# bioB (Biotin synthase) in Helicobacter pylori

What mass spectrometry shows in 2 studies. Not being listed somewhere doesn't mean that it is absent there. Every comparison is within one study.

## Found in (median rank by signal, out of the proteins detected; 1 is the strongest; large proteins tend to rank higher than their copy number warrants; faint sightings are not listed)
- cultured cells [#850 of 1900 (2 studies, 610 to 1100)]

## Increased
- trypsin shaving vs no trypsin, 20 min, unfixed cells — shaving supernatant of live Helicobacter pylori strain J99 cells — 2.2× (n=4)
- trypsin shaving vs no trypsin, 30 min, unfixed cells — shaving supernatant of live Helicobacter pylori strain J99 cells — 2.3× (n=4)